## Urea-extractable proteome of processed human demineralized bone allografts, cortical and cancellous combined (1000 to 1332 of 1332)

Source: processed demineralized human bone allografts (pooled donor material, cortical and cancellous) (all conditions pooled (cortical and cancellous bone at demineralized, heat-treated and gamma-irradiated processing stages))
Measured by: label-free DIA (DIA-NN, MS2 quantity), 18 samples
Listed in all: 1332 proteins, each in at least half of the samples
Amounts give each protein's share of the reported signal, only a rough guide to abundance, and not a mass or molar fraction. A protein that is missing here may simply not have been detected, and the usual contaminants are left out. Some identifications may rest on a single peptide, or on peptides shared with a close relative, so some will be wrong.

CDC42 (Cell division control protein 42 homolog): 10 ppm, detected in 13 of 18; ARL8B (ADP-ribosylation factor-like protein 8B): 10 ppm, detected in 11 of 18; CACYBP (Calcyclin-binding protein): 10 ppm, detected in 14 of 18; MGLL (Monoglyceride lipase): 10 ppm, detected in 13 of 18; GTF2I (General transcription factor II-I): 10 ppm, detected in 17 of 18; SLC44A2 (Choline transporter-like protein 2): 10 ppm, detected in 11 of 18; APP (Amyloid-beta precursor protein): 10 ppm, detected in 15 of 18; ATL3 (Atlastin-3): 9.9 ppm, detected in 12 of 18; RPL8 (Large ribosomal subunit protein uL2): 9.9 ppm, detected in 13 of 18; HINT2 (Adenosine 5'-monophosphoramidase HINT2): 9.9 ppm, detected in 14 of 18; PDIA5 (Protein disulfide-isomerase A5): 9.9 ppm, detected in 13 of 18; RUFY1 (RUN and FYVE domain-containing protein 1): 9.8 ppm, detected in 9 of 18; GSTM1 (Glutathione S-transferase Mu 1): 9.8 ppm, detected in 14 of 18; SUCLG2 (Succinate--CoA ligase [GDP-forming] subunit beta, mitochondrial): 9.7 ppm, detected in 15 of 18; SBDS (Ribosome maturation protein SBDS): 9.7 ppm, detected in 14 of 18; CAD (Multifunctional protein CAD): 9.7 ppm, detected in 14 of 18; GPD2 (Glycerol-3-phosphate dehydrogenase, mitochondrial): 9.7 ppm, detected in 11 of 18; RHEB (GTP-binding protein Rheb): 9.4 ppm, detected in 17 of 18; HNRNPAB (Heterogeneous nuclear ribonucleoprotein A/B): 9.4 ppm, detected in 15 of 18; DPP4 (Dipeptidyl peptidase 4): 9.4 ppm, detected in 13 of 18; ADD3 (Gamma-adducin): 9.4 ppm, detected in 10 of 18; ERO1A (ERO1-like protein alpha): 9.4 ppm, detected in 14 of 18; ACTR2 (Actin-related protein 2): 9.4 ppm, detected in 12 of 18; LNPEP (Leucyl-cystinyl aminopeptidase): 9.3 ppm, detected in 11 of 18; CAMK2D (Calcium/calmodulin-dependent protein kinase type II subunit delta): 9.3 ppm, detected in 15 of 18; CORO1A (Coronin-1A): 9.2 ppm, detected in 12 of 18.
NNMT (Nicotinamide N-methyltransferase): 9.2 ppm, detected in 11 of 18; TPSB2/TPSAB1 (Tryptase beta-2): 9.2 ppm, detected in 12 of 18; GNS (N-acetylglucosamine-6-sulfatase): 9.1 ppm, detected in 12 of 18; FMNL3 (Formin-like protein 3): 9.1 ppm, detected in 15 of 18; PIGK (GPI-anchor transamidase): 9 ppm, detected in 12 of 18; ETFA (Electron transfer flavoprotein subunit alpha, mitochondrial): 9 ppm, detected in 14 of 18; KANK2 (KN motif and ankyrin repeat domain-containing protein 2): 9 ppm, detected in 11 of 18; AP2S1 (AP-2 complex subunit sigma): 9 ppm, detected in 13 of 18; NARS1 (Asparagine--tRNA ligase, cytoplasmic): 9 ppm, detected in 13 of 18; CPNE2 (Copine-2): 9 ppm, detected in 11 of 18; TST (Thiosulfate sulfurtransferase): 8.9 ppm, detected in 12 of 18; SDCBP (Syntenin-1): 8.9 ppm, detected in 16 of 18; CHCHD3 (MICOS complex subunit MIC19): 8.8 ppm, detected in 13 of 18; CASQ1 (Calsequestrin-1): 8.8 ppm, detected in 12 of 18; TYMP (Thymidine phosphorylase): 8.8 ppm, detected in 9 of 18; PLXNB2 (Plexin-B2): 8.8 ppm, detected in 10 of 18; STEAP4 (Metalloreductase STEAP4): 8.8 ppm, detected in 15 of 18; ABHD14B (Putative protein-lysine deacylase ABHD14B): 8.7 ppm, detected in 13 of 18; ERLIN1 (Erlin-1): 8.7 ppm, detected in 12 of 18; GLRX3 (Glutaredoxin-3): 8.7 ppm, detected in 16 of 18; SNX1 (Sorting nexin-1): 8.6 ppm, detected in 10 of 18; ATP2A2 (Sarcoplasmic/endoplasmic reticulum calcium ATPase 2): 8.6 ppm, detected in 13 of 18; FARP1 (FERM, ARHGEF and pleckstrin domain-containing protein 1): 8.6 ppm, detected in 12 of 18; ILF2 (Interleukin enhancer-binding factor 2): 8.6 ppm, detected in 16 of 18; RO60 (RNA-binding protein RO60): 8.6 ppm, detected in 15 of 18; HARS1 (Histidine--tRNA ligase, cytoplasmic): 8.6 ppm, detected in 14 of 18.
ITGA6 (Integrin alpha-6): 8.6 ppm, detected in 15 of 18; ARPC3 (Actin-related protein 2/3 complex subunit 3): 8.5 ppm, detected in 14 of 18; TFG (Protein TFG): 8.5 ppm, detected in 13 of 18; AP2B1 (AP-2 complex subunit beta): 8.5 ppm, detected in 12 of 18; PRKAA1 (5'-AMP-activated protein kinase catalytic subunit alpha-1): 8.5 ppm, detected in 13 of 18; GCLC (Glutamate--cysteine ligase catalytic subunit): 8.4 ppm, detected in 13 of 18; TNXB (Tenascin-X): 8.4 ppm, detected in 12 of 18; AP1M1 (AP-1 complex subunit mu-1): 8.4 ppm, detected in 11 of 18; COPS5 (COP9 signalosome complex subunit 5): 8.4 ppm, detected in 12 of 18; MYO10 (Unconventional myosin-X): 8.3 ppm, detected in 15 of 18; WARS1 (Tryptophan--tRNA ligase, cytoplasmic): 8.3 ppm, detected in 14 of 18; PSAT1 (Phosphoserine aminotransferase): 8.2 ppm, detected in 17 of 18; P4HA2 (Prolyl 4-hydroxylase subunit alpha-2): 8.1 ppm, detected in 14 of 18; TCIRG1 (V-type proton ATPase 116 kDa subunit a 3): 8.1 ppm, detected in 13 of 18; GNPDA1 (Glucosamine-6-phosphate deaminase 1): 8.1 ppm, detected in 10 of 18; ECI1 (Enoyl-CoA delta isomerase 1, mitochondrial): 8.1 ppm, detected in 12 of 18; PLOD3 (Multifunctional procollagen lysine hydroxylase and glycosyltransferase LH3): 8 ppm, detected in 11 of 18; PNP (Purine nucleoside phosphorylase): 8 ppm, detected in 17 of 18; OLFM4 (Olfactomedin-4): 8 ppm, detected in 12 of 18; PSMD3 (26S proteasome non-ATPase regulatory subunit 3): 7.9 ppm, detected in 14 of 18; P3H1 (Prolyl 3-hydroxylase 1): 7.8 ppm, detected in 15 of 18; ALDH7A1 (Alpha-aminoadipic semialdehyde dehydrogenase): 7.8 ppm, detected in 13 of 18; ALDH18A1 (Delta-1-pyrroline-5-carboxylate synthase): 7.8 ppm, detected in 13 of 18; CPM (Carboxypeptidase M): 7.7 ppm, detected in 11 of 18; SNRNP200 (U5 small nuclear ribonucleoprotein 200 kDa helicase): 7.7 ppm, detected in 13 of 18; SLC25A1 (Tricarboxylate transport protein, mitochondrial): 7.7 ppm, detected in 9 of 18.
SNRPD1 (Small nuclear ribonucleoprotein Sm D1): 7.6 ppm, detected in 15 of 18; RWDD1 (RWD domain-containing protein 1): 7.6 ppm, detected in 12 of 18; SMS (Spermine synthase): 7.6 ppm, detected in 13 of 18; AP2M1 (AP-2 complex subunit mu): 7.6 ppm, detected in 13 of 18; PRKAR2B (cAMP-dependent protein kinase type II-beta regulatory subunit): 7.6 ppm, detected in 16 of 18; ME1 (NADP-dependent malic enzyme): 7.5 ppm, detected in 12 of 18; RTRAF (RNA transcription, translation and transport factor protein): 7.5 ppm, detected in 17 of 18; SUCLA2 (Succinate--CoA ligase [ADP-forming] subunit beta, mitochondrial): 7.5 ppm, detected in 12 of 18; APOL1 (Apolipoprotein L1): 7.5 ppm, detected in 15 of 18; MATR3 (Matrin-3): 7.5 ppm, detected in 15 of 18; COPS7A (COP9 signalosome complex subunit 7a): 7.3 ppm, detected in 11 of 18; MMP3 (Stromelysin-1): 7.3 ppm, detected in 15 of 18; NIBAN2 (Protein Niban 2): 7.3 ppm; AGRN (Agrin): 7.2 ppm, detected in 12 of 18; PTPRA (Receptor-type tyrosine-protein phosphatase alpha): 7.2 ppm, detected in 11 of 18; LAP3 (Cytosol aminopeptidase): 7.2 ppm, detected in 10 of 18; SULT1A1/SULT1A2 (Sulfotransferase 1A1): 7.2 ppm, detected in 13 of 18; ATP5PO (ATP synthase peripheral stalk subunit OSCP, mitochondrial): 7.2 ppm, detected in 10 of 18; FBLN2 (Fibulin-2): 7.1 ppm, detected in 12 of 18; ATAD3A (ATPase family AAA domain-containing protein 3A): 7.1 ppm, detected in 12 of 18; EIF3A (Eukaryotic translation initiation factor 3 subunit A): 7.1 ppm, detected in 14 of 18; PCNA (Proliferating cell nuclear antigen): 7.1 ppm, detected in 12 of 18; APEX1 (DNA repair nuclease/redox regulator APEX1): 7 ppm, detected in 16 of 18; GDI1 (Rab GDP dissociation inhibitor alpha): 7 ppm, detected in 12 of 18; PARP1 (Poly [ADP-ribose] polymerase 1): 7 ppm, detected in 10 of 18; BTF3L4 (Transcription factor BTF3 homolog 4): 7 ppm, detected in 14 of 18.
GSTM3 (Glutathione S-transferase Mu 3): 6.9 ppm, detected in 10 of 18; COPZ1 (Coatomer subunit zeta-1): 6.9 ppm, detected in 10 of 18; TPR (Nucleoprotein TPR): 6.9 ppm, detected in 13 of 18; PPA2 (Inorganic pyrophosphatase 2, mitochondrial): 6.9 ppm, detected in 13 of 18; SAMM50 (Sorting and assembly machinery component 50 homolog): 6.9 ppm, detected in 11 of 18; STAB1 (Stabilin-1): 6.9 ppm, detected in 10 of 18; KLKB1 (Plasma kallikrein): 6.9 ppm, detected in 9 of 18; VPS13C (Intermembrane lipid transfer protein VPS13C): 6.8 ppm, detected in 13 of 18; NDUFV2 (NADH dehydrogenase [ubiquinone] flavoprotein 2, mitochondrial): 6.8 ppm, detected in 15 of 18; RHOA (Transforming protein RhoA): 6.7 ppm, detected in 16 of 18; PTPRC (Receptor-type tyrosine-protein phosphatase C): 6.7 ppm, detected in 12 of 18; AP1B1 (AP-1 complex subunit beta-1): 6.7 ppm, detected in 15 of 18; PEF1 (Peflin): 6.7 ppm, detected in 11 of 18; PRMT1 (Protein arginine N-methyltransferase 1): 6.7 ppm, detected in 12 of 18; NDUFB3 (NADH dehydrogenase [ubiquinone] 1 beta subcomplex subunit 3): 6.6 ppm, detected in 11 of 18; COPB1 (Coatomer subunit beta): 6.6 ppm, detected in 14 of 18; NIT1 (Deaminated glutathione amidase): 6.6 ppm, detected in 10 of 18; HEXA (Beta-hexosaminidase subunit alpha): 6.6 ppm, detected in 12 of 18; IARS2 (Isoleucine--tRNA ligase, mitochondrial): 6.6 ppm, detected in 11 of 18; SLC35A4 (SLC35A4 upstream open reading frame protein): 6.6 ppm, detected in 12 of 18; PSMD6 (26S proteasome non-ATPase regulatory subunit 6): 6.5 ppm, detected in 12 of 18; LAMP2 (Lysosome-associated membrane glycoprotein 2): 6.5 ppm, detected in 14 of 18; DARS1 (Aspartate--tRNA ligase, cytoplasmic): 6.5 ppm, detected in 10 of 18; GLG1 (Golgi apparatus protein 1): 6.5 ppm, detected in 15 of 18; USO1 (General vesicular transport factor p115): 6.4 ppm, detected in 12 of 18; GSR (Glutathione reductase, mitochondrial): 6.4 ppm, detected in 12 of 18.
RPL34 (Large ribosomal subunit protein eL34): 6.4 ppm, detected in 13 of 18; CTNNB1 (Catenin beta-1): 6.4 ppm, detected in 14 of 18; GALNT2 (Polypeptide N-acetylgalactosaminyltransferase 2): 6.4 ppm, detected in 11 of 18; AIDA (Axin interactor, dorsalization-associated protein): 6.3 ppm, detected in 9 of 18; FUBP1 (Far upstream element-binding protein 1): 6.3 ppm, detected in 11 of 18; PSMD12 (26S proteasome non-ATPase regulatory subunit 12): 6.3 ppm, detected in 16 of 18; CAPZA1 (F-actin-capping protein subunit alpha-1): 6.3 ppm, detected in 11 of 18; SHMT2 (Serine hydroxymethyltransferase, mitochondrial): 6.2 ppm, detected in 12 of 18; ATP6V1E1 (V-type proton ATPase subunit E 1): 6.2 ppm, detected in 12 of 18; ERGIC1 (Endoplasmic reticulum-Golgi intermediate compartment protein 1): 6.2 ppm, detected in 11 of 18; ATP6V1H (V-type proton ATPase subunit H): 6.2 ppm, detected in 10 of 18; ALOX5 (Polyunsaturated fatty acid 5-lipoxygenase): 6.2 ppm, detected in 12 of 18; ILK (Scaffold protein ILK): 6.2 ppm, detected in 12 of 18; SF3B1 (Splicing factor 3B subunit 1): 6.1 ppm, detected in 13 of 18; NUP93 (Nuclear pore complex protein Nup93): 6 ppm, detected in 10 of 18; PLCD1 (1-phosphatidylinositol 4,5-bisphosphate phosphodiesterase delta-1): 6 ppm, detected in 12 of 18; TTLL12 (Tubulin--tyrosine ligase-like protein 12): 6 ppm, detected in 12 of 18; SLC25A11 (Mitochondrial 2-oxoglutarate/malate carrier protein): 6 ppm, detected in 11 of 18; AP2A1 (AP-2 complex subunit alpha-1): 6 ppm, detected in 12 of 18; TNS1 (Tensin-1): 6 ppm, detected in 15 of 18; PRPF19 (Pre-mRNA-processing factor 19): 5.9 ppm, detected in 10 of 18; INHBA (Inhibin beta A chain): 5.9 ppm, detected in 11 of 18; DLD (Dihydrolipoyl dehydrogenase, mitochondrial): 5.9 ppm, detected in 11 of 18; ARL2 (ADP-ribosylation factor-like protein 2): 5.9 ppm, detected in 11 of 18; TOMM40 (Mitochondrial import receptor subunit TOM40 homolog): 5.9 ppm, detected in 11 of 18; TNPO1 (Transportin-1): 5.8 ppm, detected in 11 of 18.
SLC1A5 (Neutral amino acid transporter B(0)): 5.8 ppm, detected in 11 of 18; AIFM2 (Ferroptosis suppressor protein 1): 5.8 ppm, detected in 11 of 18; RPL18A (Large ribosomal subunit protein eL20): 5.8 ppm, detected in 10 of 18; NQO1 (NAD(P)H dehydrogenase [quinone] 1): 5.8 ppm, detected in 10 of 18; HIBCH (3-hydroxyisobutyryl-CoA hydrolase, mitochondrial): 5.8 ppm, detected in 10 of 18; LOXL4 (Lysyl oxidase homolog 4): 5.8 ppm, detected in 11 of 18; DYSF (Dysferlin): 5.8 ppm, detected in 9 of 18; ABHD10 (Palmitoyl-protein thioesterase ABHD10, mitochondrial): 5.7 ppm, detected in 13 of 18; SOD1 (Superoxide dismutase [Cu-Zn]): 5.7 ppm, detected in 11 of 18; NUMA1 (Nuclear mitotic apparatus protein 1): 5.6 ppm, detected in 9 of 18; DOCK2 (Dedicator of cytokinesis protein 2): 5.6 ppm, detected in 11 of 18; EIF3E (Eukaryotic translation initiation factor 3 subunit E): 5.6 ppm, detected in 10 of 18; ANGPTL2 (Angiopoietin-related protein 2): 5.6 ppm, detected in 11 of 18; RAB32 (Ras-related protein Rab-32): 5.6 ppm, detected in 12 of 18; EIF3L (Eukaryotic translation initiation factor 3 subunit L): 5.5 ppm, detected in 11 of 18; CRYL1 (Lambda-crystallin homolog): 5.5 ppm, detected in 10 of 18; LPCAT3 (Lysophospholipid acyltransferase 5): 5.5 ppm, detected in 11 of 18; SEC11C (Signal peptidase complex catalytic subunit SEC11C): 5.5 ppm, detected in 11 of 18; PSMD7 (26S proteasome non-ATPase regulatory subunit 7): 5.4 ppm, detected in 10 of 18; DDX17 (Probable ATP-dependent RNA helicase DDX17): 5.4 ppm, detected in 13 of 18; CMBL (Carboxymethylenebutenolidase homolog): 5.4 ppm, detected in 12 of 18; MMUT (Methylmalonyl-CoA mutase, mitochondrial): 5.4 ppm, detected in 15 of 18; HDLBP (Vigilin): 5.3 ppm, detected in 10 of 18; NCLN (BOS complex subunit NCLN): 5.3 ppm, detected in 11 of 18; SKIC8 (Superkiller complex protein 8): 5.3 ppm, detected in 14 of 18; SYNE3 (Nesprin-3): 5.3 ppm, detected in 13 of 18.
IGSF3 (Immunoglobulin superfamily member 3): 5.3 ppm, detected in 13 of 18; PRCP (Lysosomal Pro-X carboxypeptidase): 5.3 ppm, detected in 9 of 18; FKBP4 (Peptidyl-prolyl cis-trans isomerase FKBP4): 5.3 ppm, detected in 12 of 18; PCK2 (Phosphoenolpyruvate carboxykinase [GTP], mitochondrial): 5.2 ppm, detected in 10 of 18; ALDH4A1 (Delta-1-pyrroline-5-carboxylate dehydrogenase, mitochondrial): 5.2 ppm, detected in 9 of 18; BMP1 (Bone morphogenetic protein 1): 5.2 ppm, detected in 15 of 18; SF3B3 (Splicing factor 3B subunit 3): 5.2 ppm, detected in 13 of 18; CRAT (Carnitine O-acetyltransferase): 5.2 ppm, detected in 9 of 18; NCKAP1 (Nck-associated protein 1): 5.2 ppm, detected in 11 of 18; ANO6 (Anoctamin-6): 5.2 ppm, detected in 9 of 18; NOL3 (Nucleolar protein 3): 5.1 ppm, detected in 17 of 18; GSS (Glutathione synthetase): 5.1 ppm, detected in 16 of 18; MRPS23 (Small ribosomal subunit protein mS23): 5.1 ppm, detected in 10 of 18; SERPINA7 (Thyroxine-binding globulin): 5.1 ppm, detected in 13 of 18; RAB34 (Ras-related protein Rab-34): 5.1 ppm, detected in 12 of 18; FKBP7 (Peptidyl-prolyl cis-trans isomerase FKBP7): 5 ppm, detected in 14 of 18; EOGT (EGF domain-specific O-linked N-acetylglucosamine transferase): 5 ppm, detected in 10 of 18; ATP6V1A (V-type proton ATPase catalytic subunit A): 5 ppm, detected in 11 of 18; PGM3 (Phosphoacetylglucosamine mutase): 4.9 ppm, detected in 11 of 18; TMX4 (Thioredoxin-related transmembrane protein 4): 4.9 ppm, detected in 9 of 18; FAT1 (Protocadherin Fat 1): 4.9 ppm, detected in 12 of 18; PRPF8 (Pre-mRNA-processing-splicing factor 8): 4.9 ppm, detected in 13 of 18; PAM (Peptidyl-glycine alpha-amidating monooxygenase): 4.8 ppm, detected in 15 of 18; ABCE1 (ATP-binding cassette sub-family E member 1): 4.8 ppm, detected in 14 of 18; NDUFA9 (NADH dehydrogenase [ubiquinone] 1 alpha subcomplex subunit 9, mitochondrial): 4.8 ppm, detected in 10 of 18; PON2 (Serum paraoxonase/arylesterase 2): 4.8 ppm, detected in 12 of 18.
AKAP12 (A-kinase anchor protein 12): 4.7 ppm, detected in 11 of 18; TARS1 (Threonine--tRNA ligase 1, cytoplasmic): 4.7 ppm, detected in 12 of 18; KIF5B (Kinesin-1 heavy chain): 4.7 ppm, detected in 13 of 18; MEST (Mesoderm-specific transcript homolog protein): 4.6 ppm, detected in 9 of 18; XPOT (Exportin-T): 4.6 ppm, detected in 10 of 18; ME2 (NAD-dependent malic enzyme, mitochondrial): 4.6 ppm, detected in 9 of 18; CYFIP1 (Cytoplasmic FMR1-interacting protein 1): 4.6 ppm, detected in 13 of 18; PPM1F (Protein phosphatase 1F): 4.6 ppm, detected in 11 of 18; SCP2 (Sterol carrier protein 2): 4.6 ppm, detected in 10 of 18; OXSR1 (Serine/threonine-protein kinase OSR1): 4.5 ppm, detected in 12 of 18; KAZALD1 (Kazal-type serine protease inhibitor domain-containing protein 1): 4.5 ppm, detected in 11 of 18; SSB (Lupus La protein): 4.5 ppm, detected in 13 of 18; PSMC5 (26S proteasome regulatory subunit 8): 4.4 ppm, detected in 15 of 18; TOR1A (Torsin-1A): 4.4 ppm, detected in 9 of 18; AKR1C2/AKR1C1 (Aldo-keto reductase family 1 member C2): 4.4 ppm, detected in 14 of 18; ALDH1L2 (Mitochondrial 10-formyltetrahydrofolate dehydrogenase): 4.3 ppm, detected in 9 of 18; PSMD4 (26S proteasome non-ATPase regulatory subunit 4): 4.3 ppm, detected in 13 of 18; NIT2 (Omega-amidase NIT2): 4.3 ppm, detected in 11 of 18; IKBIP (Inhibitor of nuclear factor kappa-B kinase-interacting protein): 4.3 ppm; CPT2 (Carnitine O-palmitoyltransferase 2, mitochondrial): 4.3 ppm, detected in 14 of 18; IVD (Isovaleryl-CoA dehydrogenase, mitochondrial): 4.2 ppm, detected in 11 of 18; RARS1 (Arginine--tRNA ligase, cytoplasmic): 4.2 ppm, detected in 12 of 18; HSPH1 (Heat shock protein 105 kDa): 4.2 ppm, detected in 14 of 18; CAVIN2 (Caveolae-associated protein 2): 4.1 ppm, detected in 9 of 18; SYNM (Synemin): 4.1 ppm, detected in 10 of 18; COPZ2 (Coatomer subunit zeta-2): 4 ppm, detected in 9 of 18.
SH3BGRL3 (SH3 domain-binding glutamic acid-rich-like protein 3): 4 ppm, detected in 11 of 18; MCCC2 (Methylcrotonoyl-CoA carboxylase beta chain, mitochondrial): 4 ppm, detected in 10 of 18; SERPINA6 (Corticosteroid-binding globulin): 4 ppm, detected in 11 of 18; PTGES2 (Prostaglandin E synthase 2): 4 ppm, detected in 9 of 18; MYO1F (Unconventional myosin-If): 4 ppm, detected in 10 of 18; PSMB1 (Proteasome subunit beta type-1): 3.9 ppm, detected in 11 of 18; HMOX1 (Heme oxygenase 1): 3.9 ppm, detected in 12 of 18; PACSIN2 (Protein kinase C and casein kinase substrate in neurons protein 2): 3.9 ppm, detected in 10 of 18; MYH2 (Myosin-2): 3.8 ppm, detected in 11 of 18; HNRNPUL2 (Heterogeneous nuclear ribonucleoprotein U-like protein 2): 3.8 ppm, detected in 11 of 18; EML4 (Echinoderm microtubule-associated protein-like 4): 3.8 ppm, detected in 9 of 18; IARS1 (Isoleucine--tRNA ligase, cytoplasmic): 3.7 ppm, detected in 10 of 18; TOP2B (DNA topoisomerase 2-beta): 3.7 ppm, detected in 11 of 18; NRP1 (Neuropilin-1): 3.7 ppm, detected in 10 of 18; NOMO3/NOMO1/NOMO2 (BOS complex subunit NOMO3): 3.7 ppm, detected in 11 of 18; AIFM1 (Apoptosis-inducing factor 1, mitochondrial): 3.7 ppm, detected in 10 of 18; TK2 (Thymidine kinase 2, mitochondrial): 3.7 ppm, detected in 12 of 18; GYS1 (Glycogen [starch] synthase, muscle): 3.6 ppm, detected in 13 of 18; GARS1 (Glycine--tRNA ligase): 3.6 ppm, detected in 14 of 18; ABCA8 (ABC-type organic anion transporter ABCA8): 3.5 ppm, detected in 11 of 18; CARS1 (Cysteine--tRNA ligase, cytoplasmic): 3.5 ppm, detected in 11 of 18; GMDS (GDP-mannose 4,6 dehydratase): 3.4 ppm, detected in 9 of 18; CPT1A (Carnitine O-palmitoyltransferase 1, liver isoform): 3.4 ppm, detected in 12 of 18; CD82 (CD82 antigen): 3.4 ppm, detected in 9 of 18; XPO7 (Exportin-7): 3.4 ppm, detected in 12 of 18; LRPPRC (Leucine-rich PPR motif-containing protein, mitochondrial): 3.4 ppm, detected in 14 of 18.
CDIPT (CDP-diacylglycerol--inositol 3-phosphatidyltransferase): 3.3 ppm, detected in 9 of 18; CRKL (Crk-like protein): 3.3 ppm, detected in 10 of 18; CEACAM1 (Cell adhesion molecule CEACAM1): 3.2 ppm, detected in 11 of 18; OAT (Ornithine aminotransferase, mitochondrial): 3.2 ppm, detected in 11 of 18; MYO1E (Unconventional myosin-Ie): 3.2 ppm, detected in 11 of 18; GMPS (GMP synthase [glutamine-hydrolyzing]): 3.1 ppm, detected in 17 of 18; UFL1 (E3 UFM1-protein ligase 1): 3.1 ppm, detected in 12 of 18; MME (Neprilysin): 3.1 ppm, detected in 10 of 18; IPO7 (Importin-7): 3.1 ppm, detected in 9 of 18; SACM1L (Phosphatidylinositol-3-phosphatase SAC1): 3.1 ppm, detected in 9 of 18; S100A1 (Protein S100-A1): 3.1 ppm, detected in 12 of 18; IDH3A (Isocitrate dehydrogenase [NAD] subunit alpha, mitochondrial): 3.1 ppm, detected in 11 of 18; TARDBP (TAR DNA-binding protein 43): 3.1 ppm, detected in 10 of 18; RPS6KA3 (Ribosomal protein S6 kinase alpha-3): 3.1 ppm, detected in 17 of 18; WDR77 (Methylosome protein WDR77): 3 ppm, detected in 9 of 18; PTPN1 (Tyrosine-protein phosphatase non-receptor type 1): 3 ppm, detected in 10 of 18; VTA1 (Vacuolar protein sorting-associated protein VTA1 homolog): 3 ppm, detected in 9 of 18; AP3B1 (AP-3 complex subunit beta-1): 2.9 ppm, detected in 9 of 18; GPX3 (Glutathione peroxidase 3): 2.9 ppm, detected in 13 of 18; STAT5B (Signal transducer and activator of transcription 5B): 2.8 ppm, detected in 9 of 18; GSK3A (Glycogen synthase kinase-3 alpha): 2.8 ppm, detected in 10 of 18; MYO6 (Unconventional myosin-VI): 2.8 ppm, detected in 13 of 18; UQCRFS1 (Cytochrome b-c1 complex subunit Rieske, mitochondrial): 2.8 ppm, detected in 10 of 18; KPNA4 (Importin subunit alpha-3): 2.8 ppm, detected in 10 of 18; ITGB5 (Integrin beta-5): 2.7 ppm, detected in 12 of 18; NADK2 (NAD kinase 2, mitochondrial): 2.7 ppm, detected in 11 of 18.
ACAD9 (Complex I assembly factor ACAD9, mitochondrial): 2.6 ppm, detected in 12 of 18; ESYT2 (Extended synaptotagmin-2): 2.6 ppm, detected in 10 of 18; OGDH (2-oxoglutarate dehydrogenase complex component E1): 2.6 ppm, detected in 10 of 18; ENO2 (Gamma-enolase): 2.5 ppm, detected in 12 of 18; THBS4 (Thrombospondin-4): 2.5 ppm, detected in 9 of 18; PPP2R2A (Serine/threonine-protein phosphatase 2A 55 kDa regulatory subunit B alpha isoform): 2.5 ppm, detected in 10 of 18; GFPT1 (Glutamine--fructose-6-phosphate aminotransferase [isomerizing] 1): 2.5 ppm, detected in 10 of 18; GSPT1 (Eukaryotic peptide chain release factor GTP-binding subunit ERF3A): 2.5 ppm, detected in 11 of 18; IGF2R (Cation-independent mannose-6-phosphate receptor): 2.5 ppm, detected in 9 of 18; NAPRT (Nicotinate phosphoribosyltransferase): 2.4 ppm, detected in 10 of 18; BRIX1 (Ribosome biogenesis protein BRX1 homolog): 2.4 ppm, detected in 10 of 18; MRPS28 (Small ribosomal subunit protein bS1m): 2.4 ppm, detected in 10 of 18; PDK1 ([Pyruvate dehydrogenase (acetyl-transferring)] kinase isozyme 1, mitochondrial): 2.4 ppm, detected in 10 of 18; TKFC (Triokinase/FMN cyclase): 2.3 ppm, detected in 10 of 18; DPP3 (Dipeptidyl peptidase 3): 2.3 ppm, detected in 9 of 18; LETM1 (Mitochondrial proton/calcium exchanger protein): 2.3 ppm, detected in 11 of 18; SORT1 (Sortilin): 2.3 ppm, detected in 10 of 18; MAP1A (Microtubule-associated protein 1A): 2.2 ppm, detected in 9 of 18; ACACB (Acetyl-CoA carboxylase 2): 2.2 ppm, detected in 9 of 18; MTHFD1 (C-1-tetrahydrofolate synthase, cytoplasmic): 2.2 ppm, detected in 10 of 18; MACF1 (Microtubule-actin cross-linking factor 1, isoforms 1/2/3/4/5): 2.2 ppm, detected in 9 of 18; USP15 (Ubiquitin carboxyl-terminal hydrolase 15): 2.1 ppm, detected in 9 of 18; UMPS (Uridine 5'-monophosphate synthase): 2 ppm, detected in 10 of 18; EIF3K (Eukaryotic translation initiation factor 3 subunit K): 1.9 ppm, detected in 10 of 18; PABPC4 (Polyadenylate-binding protein 4): 1.9 ppm, detected in 9 of 18; TM9SF3 (Transmembrane 9 superfamily member 3): 1.8 ppm, detected in 9 of 18.
VWA1 (von Willebrand factor A domain-containing protein 1): 1.7 ppm, detected in 10 of 18; STAT1 (Signal transducer and activator of transcription 1-alpha/beta): 1.7 ppm, detected in 12 of 18; TPBG (Trophoblast glycoprotein): 1.7 ppm, detected in 10 of 18; CAMK1 (Calcium/calmodulin-dependent protein kinase type 1): 1.6 ppm, detected in 10 of 18; PPCS (Phosphopantothenate--cysteine ligase): 1.6 ppm, detected in 9 of 18; MT-CO2 (Cytochrome c oxidase subunit 2): 1.6 ppm, detected in 11 of 18; PRKCA (Protein kinase C alpha type): 1.5 ppm, detected in 9 of 18; GCG (Pro-glucagon): 1.5 ppm, detected in 13 of 18; PDLIM7 (PDZ and LIM domain protein 7): 1.3 ppm, detected in 10 of 18; EIF2S3/EIF2S3B (Eukaryotic translation initiation factor 2 subunit 3): 1.2 ppm, detected in 13 of 18; CTSB (Cathepsin B): 1.2 ppm, detected in 9 of 18; TWF2 (Twinfilin-2): 0.99 ppm, detected in 9 of 18; CUL2 (Cullin-2): 0.92 ppm, detected in 9 of 18; TSN (Translin): 0.82 ppm, detected in 10 of 18; EEA1 (Early endosome antigen 1): 0.7 ppm, detected in 10 of 18; RCN2 (Reticulocalbin-2): 0.64 ppm, detected in 9 of 18; ADK (Adenosine kinase): 0.58 ppm, detected in 10 of 18; PRRC1 (Protein PRRC1): 0.55 ppm, detected in 12 of 18; AKR1B1 (Aldo-keto reductase family 1 member B1): 0.49 ppm, detected in 10 of 18; CFAP70 (Cilia- and flagella-associated protein 70): 0.11 ppm, detected in 10 of 18; MCM7 (DNA replication licensing factor MCM7): 0.07 ppm, detected in 12 of 18.